**SAOUHSC_02618 – ABC-2 type transporter transmembrane domain-containing protein in Staphylococcus aureus [Q2FVS4]**

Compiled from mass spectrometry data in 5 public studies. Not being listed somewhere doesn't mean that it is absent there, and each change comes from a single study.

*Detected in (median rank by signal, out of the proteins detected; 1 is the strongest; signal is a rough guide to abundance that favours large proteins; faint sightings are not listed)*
• cultured cells | no. 1000 of 1600 (3 studies, 760 to 1100)

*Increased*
• ciprofloxacin-resistant Staphylococcus aureus (strain NCTC 8325 background); A549 cell infection environment vs TSB medium: 2.5-fold (n=3)
• ciprofloxacin-sensitive Staphylococcus aureus (strain NCTC 8325 background); A549 cell infection environment vs TSB medium: 2-fold (n=3)

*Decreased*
• Staphylococcus aureus USA300 JE2 strains grown in Mueller-Hinton broth; monensin-resistant mutant 4 vs susceptible parent strain: 1.5-fold (n=2)
• Staphylococcus aureus NCTC 8325 cultures in stationary growth phase; 3.13 µM I16 vs DMSO, stationary phase: 1.8-fold (n=3)